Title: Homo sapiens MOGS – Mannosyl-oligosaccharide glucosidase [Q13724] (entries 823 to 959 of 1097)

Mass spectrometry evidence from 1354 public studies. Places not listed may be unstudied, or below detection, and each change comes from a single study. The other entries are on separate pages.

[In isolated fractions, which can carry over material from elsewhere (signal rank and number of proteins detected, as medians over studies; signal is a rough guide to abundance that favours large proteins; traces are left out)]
vascular smooth muscle cells, extracellular matrix; rank 140 of 480 (1 study)
glioblastoma cells, mitochondria-associated membranes; rank 550 of 7500 (1 study)
skin, amyloid fibril extract; rank 280 of 1900 (1 study)
cerebral cortex, microvessels; rank 520 of 6100 (1 study)
HCT116 cells, mitochondria; rank 350 of 2700 (1 study)
U2OS cells, mitochondria; rank 310 of 2100 (1 study)
rhabdomyosarcoma cells, membranes; rank 450 of 4500 (1 study)
NB-EBC1 cells, plasma membrane; rank 490 of 5000 (1 study)
MRC-5 cells, membranes; rank 370 of 2800 (1 study)
NBL-S cells, plasma membrane; rank 500 of 4800 (1 study)
HCT116 cells, nucleus; rank 450 of 3700 (2 studies, 360 to 550)
RPMI 8226 cells, cell surface; rank 410 of 2900 (2 studies, 400 to 420)
TOM-1 cells, cell surface; rank 370 of 2300 (1 study)
retina, RIPA buffer extract; rank 530 of 4600 (1 study)
pancreatic cancer cell lines, nucleus; rank 420 of 2800 (1 study)
HEK293T cells, microsomes; rank 640 of 6400 (1 study)
angular gyrus, sarkosyl-insoluble fraction; rank 700 of 7500 (1 study)
kidney organoids, cellular fraction; rank 530 of 4100 (1 study)
engineered vascular tissue, soluble extract; rank 750 of 8100 (1 study)
A549 cells, early endosomes (Homo sapiens with Influenza A virus); rank 720 of 7400 (1 study)
adipocytes, mitochondria; rank 380 of 2000 (1 study)
HEK293 cells, mitochondria; rank 500 of 3400 (5 studies, 220 to 600)
THP-1 macrophages, lipid droplets; rank 340 of 1600 (1 study)
RPE-1 cells, cell-derived extracellular matrix; rank 300 of 1200 (1 study)
SH-SY5Y cells, extracellular neuromelanin-like granules; rank 380 of 1900 (1 study)
SH-SY5Y cells, mitochondria; rank 480 of 3000 (1 study)
IMR-5 cells, plasma membrane; rank 600 of 4500 (1 study)
MM.1S cells, cell surface; rank 500 of 2900 (1 study)
SH-SY5Y cells, plasma membrane; rank 640 of 4600 (1 study)
MIA PaCa-2 cells, membranes; rank 460 of 2300 (1 study)
SK-N-AS cells, plasma membrane; rank 650 of 4400 (1 study)
AMO-1 cells, cell surface; rank 500 of 2600 (3 studies, 420 to 570)
engineered vascular tissue, ECM-enriched extract (guanidine); rank 890 of 7800 (1 study)
HCT116 cells, membranes; rank 570 of 3100 (2 studies, 380 to 750)
NLF cells, plasma membrane; rank 680 of 4300 (1 study)
retina, lysis buffer extract; rank 690 of 4400 (1 study)
lung, extracellular vesicles; rank 450 of 1800 (1 study)
DOK cells, migrasomes; rank 500 of 2300 (1 study)
kidney tubulointerstitium, cellular fraction; rank 470 of 2000 (1 study)
SHEP21N cells, membranes; rank 620 of 3200 (1 study)
plasma cells, cell surface; rank 650 of 3500 (1 study)
BV-173 cells, cell surface; rank 550 of 2500 (1 study)
kidney organoids, extracellular matrix; rank 660 of 3500 (1 study)
LAPC-4 cells, extracellular vesicles; rank 840 of 5600 (1 study)
NGP cells, plasma membrane; rank 840 of 5500 (1 study)
pancreatic cancer cell lines, cell surface; rank 680 of 3600 (1 study)
NCI-H358 tumoroids, extracellular matrix extract; rank 570 of 2500 (1 study)
Kelly cells, plasma membrane; rank 670 of 3400 (1 study)
U2OS cells, nucleus; rank 640 of 3100 (1 study)
HEK293F cells, microsomes; rank 680 of 3500 (1 study)
myoblasts, membranes; rank 640 of 3000 (1 study)
SUP-B15 cells, cell surface; rank 570 of 2300 (1 study)
SK-N-BE(2)-C cells, plasma membrane; rank 830 of 4900 (1 study)
A549 cells, late endosomes (Homo sapiens with Influenza A virus); rank 1000 of 7200 (1 study)
pancreatic stellate cells, cell surface; rank 510 of 1800 (1 study)
fibroblasts, organelles; rank 1000 of 6700 (1 study)
hippocampus, lysis buffer extract; rank 880 of 4300 (1 study)
fibroblasts, organelles (Homo sapiens with Murine respirovirus); rank 1100 of 6700 (1 study)
NCCIT cells, membranes; rank 790 of 3400 (1 study)
P493-6 cells, membranes; rank 710 of 2700 (1 study)
HEK293T cells, mitochondria; rank 730 of 2800 (2 studies, 670 to 800)
naive pluripotent stem cells, chromatin; rank 1000 of 5600 (1 study)
K562 cells, mitochondria insoluble fraction; rank 720 of 2700 (1 study)
C-33 A cells, cytoplasm; rank 670 of 2300 (1 study)
EBV B lymphoblastoid cells, cell surface; rank 740 of 2700 (1 study)
virions (Human betaherpesvirus 5 with Homo sapiens); rank 760 of 2800 (1 study)
PC-3 cells, extracellular vesicles; rank 870 of 3600 (1 study)
foreskin fibroblasts, cytoplasm; rank 1100 of 5900 (1 study)
neuroblastoma xenograft, plasma membrane; rank 1000 of 4300 (1 study)
IMR-90 cells, insoluble fraction; rank 1300 of 7300 (1 study)
ascites, extracellular vesicles; rank 840 of 2900 (1 study)
HEK293F cells, cytoplasm; rank 1200 of 5700 (1 study)
fibroblasts, nucleus; rank 1300 of 6600 (1 study)
HEK293 cells, chromatin; rank 1100 of 4500 (1 study)
fibroblasts, nucleus (Homo sapiens with Murine respirovirus); rank 1400 of 6600 (1 study)
HEK293 cells, soluble fraction; rank 1200 of 4300 (1 study)
LNCaP cells, extracellular vesicles; rank 1100 of 3800 (1 study)
HEK293 cells, nucleoplasm; rank 1200 of 4000 (1 study)

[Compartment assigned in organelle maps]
endoplasmic reticulum; U2OS cells, Flp-In 293 cells, MRC-5 cells, fibroblasts, HFFF2 cells, liver, HEK293 cells, SGBS adipocytes, THP-1 cells, iNeurons, CFBE41o- cells

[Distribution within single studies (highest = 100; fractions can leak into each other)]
hCMEC/D3 cells crude membranes 100, HBMEC/ciB cells crude membranes 84, hCMEC/D3 cells plasma membrane 62, HBMEC/ciB cells plasma membrane 46
hepatocytes 100, hepatic stellate cells 34, Kupffer cells 31, liver sinusoidal endothelial cells 23
TOM-1 cells cell surface 100, SUP-B15 cells cell surface 86, BV-173 cells cell surface 83, SEM cells cell surface 34, down to KOPN-8 cells cell surface 6
HL-60 cells 100, NB4 cells 72, EOL-1 cells 48, Kasumi-1 cells 45, down to HEL92.1.7 cells 14
SK-MEL-3 cells 100, RPMI-7951 cells 89, G-361 cells 62, SH-4 cells 54, down to SK-MEL-1 cells 25
SU.86.86 cells 100, KYSE-270 cells 73, TT cells 56, COR-L24 cells 45
iPSC-derived endothelial cells 100, HUVEC 71, induced pluripotent stem cells 42
fractions of trophectoderm stem cells: nanovesicles 100, whole 27, extracellular vesicles 12
HepG2 cells 100, PLC/PRF/5 cells 82, Hep3B cells 46, HuH-6 cells 42, down to HLE cells 16
A431 cells 100, NCI-H2030 cells 82, MCF7 cells 80, SK-MEL-2 cells 61, down to BLM cells 41
HepG2 cells 100, MCF7 cells 61, GAMG cells 47, A549 cells 32, down to HEK293 cells 12
HepG2 cells 100, PLC/PRF/5 cells 81, Hep3B cells 46, Huh-6 cells 42, down to PH5CM-LTb1 cells 16
astrocytes 100, GIN28 cells 55, GIN31 cells 48, GIN8 cells 34
OVSAHO cells 100, KURAMOCHI cells 81, CaOV3 cells 70, NIH:OVCAR-3 cells 57, down to JHOC-5 cells 20
MCF10A cells 100, BT-549 cells 42, MDA-MB-231 cells 37
fractions of HEK293T cells: REEP5-positive ER membrane vesicles 100, microsomes 18, whole 9
fractions of HEK293T cells: SEC61b-positive ER membrane vesicles 100, microsomes 20, whole 10
fractions of MDA-MB-231 cells: motile vesicles 100, blebbisomes 58, large extracellular vesicles 58, small extracellular vesicles 5

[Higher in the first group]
human 1BR3-hTERT immortalized fibroblasts | 6 Gy irradiation (48 h) vs untreated, in PBRM1 knockout cells | 1.4-fold (n=2)
human A673 Ewing sarcoma cells with doxycycline-inducible EWSR1-FLI1 shRNA | doxycycline-induced EWSR1-FLI1 knockdown vs untreated | 1.8-fold (n=3)
human ASC/TERT1 adipose-derived mesenchymal stem cells carrying an empty vector | osteogenic induction for 14 days vs growth medium (day 0), mock control cells | 1.7-fold (n=3)
human bone marrow-derived mesenchymal stromal cells expanded in culture | adipogenic differentiation (14 days) vs undifferentiated | 1.8-fold (n=5)
extracellular vesicles isolated from the interstitium of human colon tissue | colon tumour vs non-tumour mucosa | 1.7-fold (n=10)
colorectal adenocarcinoma tissue of colorectal cancer patients vs colonic mucosa of colorectal cancer patients | colorectal adenocarcinoma vs matched benign colonic mucosa | 1.5-fold (n=15)
primary normal human epidermal keratinocytes (NHEK) expanded in culture | UVA irradiation (7 days) vs unirradiated | quantified only in UVA 7 d (n=3)
human EW-7 Ewing sarcoma cells with doxycycline-inducible EWSR1-FLI1 shRNA | doxycycline-induced EWSR1-FLI1 knockdown vs untreated | 2.2-fold (n=3)
human HAP1 cells | NAA35 knockout vs wild type | 2.4-fold (n=4)
human HAP1 cells | NAA38 knockout vs wild type | 2.4-fold (n=4)
human HEK293T cells | MG132 vs DMSO in cysteine-free medium | 3.1-fold (n=4)
human HL-60 cells | ATRA (10 µM, 72 h) vs no ATRA, wild type | 1.7-fold (n=2)
human HT-1080 fibrosarcoma cells | RSL3 vs vehicle (DMSO) | 1.4-fold (n=3)
human hTERT RPE-1 retinal pigment epithelial cells | ionizing radiation-induced senescence vs proliferating cells | 2-fold (n=4)
human Huh7 hepatoma cells | MERS-CoV infection (24 h) vs mock | 1.4-fold (n=3)
human IMR-32 neuroblastoma cells stably transduced with shRNA lentivirus | PHLDA1 silencing vs control shRNA | 1.5-fold (n=5)
NP-40-insoluble fraction of human IMR90 lung fibroblasts | replicative senescent vs proliferative, both ATP-supplemented | 1.6-fold (n=4)
induced hepatocytes differentiated from human iPSCs in culture vs human induced pluripotent stem cells | induced hepatocytes vs iPSCs, both control | 2.3-fold (n=5)
human hiPSC-derived Ngn2-induced neurons vs human hiPSCs | Ngn2-induced neurons (18 days) vs hiPSCs | 1.6-fold (n=2)
infrarenal abdominal aorta tissue from human adults | aneurysm tissue without thrombus vs control aorta | 2.1-fold (n=5)
human iPSC-derived endothelial cells vs human induced pluripotent stem cells | iPSC-derived endothelial cells (day 21) vs undifferentiated iPSCs | 2.4-fold (n=3)
human induced pluripotent stem cells differentiated into keratinocytes in culture | day 17 of differentiation vs day 0 | 2.3-fold (n=5)
human KOLF2.1J iPSCs differentiated into neurons in culture | day 7 of neuronal differentiation vs undifferentiated iPSCs | 1.5-fold (n=5)
human Ff-I01 iPSCs differentiated into hepatocyte-like cells in 2D culture | day 4 of differentiation vs day 0 iPSCs | 1.9-fold (n=2)
human Ff-I01 iPSCs differentiated into hepatocyte-like cells in 2D culture | day 7 of differentiation vs day 0 iPSCs | 1.8-fold (n=3)
human Ff-I01 iPSCs differentiated into hepatocyte-like cells in 2D culture | day 9 of differentiation vs day 0 iPSCs | 1.8-fold (n=3)
human Ff-I01 iPSCs differentiated into hepatocyte-like cells in 2D culture | day 11 of differentiation vs day 0 iPSCs | 2.2-fold (n=3); this study has 3 more such comparisons
human K029A melanoma cells | chronic BRAF-inhibitor resistant vs parental, both DMSO-treated | 1.4-fold (n=3)
human K562 cells with SNORD127 gene inactivated | PMA vs untreated, in SNORD127-inactivated cells | 1.5-fold (n=3)
human K562 cells with SNORD91A gene inactivated | PMA vs untreated, in SNORD91A-inactivated cells | 1.5-fold (n=4)
fresh-frozen tumour tissue from patients with liver or bile duct cancers | hepatocellular carcinoma vs intrahepatic cholangiocarcinoma on normal liver | 2.2-fold (n=6)
human LNCaP cells grown in charcoal-stripped serum medium | 10 nM R1881 vs ethanol vehicle | 1.6-fold (n=3)
human LNCaP cells | compound T (48 h) vs DMSO | 1.8-fold (n=3)
soluble nuclear fraction of human MB135 myoblasts with inducible PABPN1 Ala16 | doxycycline-induced expanded PABPN1 (Ala16) vs vehicle | 1.7-fold (n=3)
human MCF10A cells | TGF-β1 (10 days) vs untreated | 1.6-fold (n=2)
human MDA-MB-231 breast cancer cells | NEDD4 siRNA knockdown vs control siRNA | 1.4-fold (n=3)
human MDA-MB-231 breast cancer cells | palbociclib (7 days) vs DMSO, in serum-containing medium | 1.7-fold (n=2)
human MDA-MB-231 breast cancer cells | palbociclib (7 days) vs DMSO, serum-free medium for the last 24 h | 1.8-fold (n=3)
human MHH-ES-1 Ewing sarcoma cells with doxycycline-inducible EWSR1-FLI1 shRNA | doxycycline-induced EWSR1-FLI1 knockdown vs untreated | 1.5-fold (n=3)
human MOLM-13 acute myeloid leukemia cells | 0.5 µM decitabine vs untreated | 1.6-fold (n=4)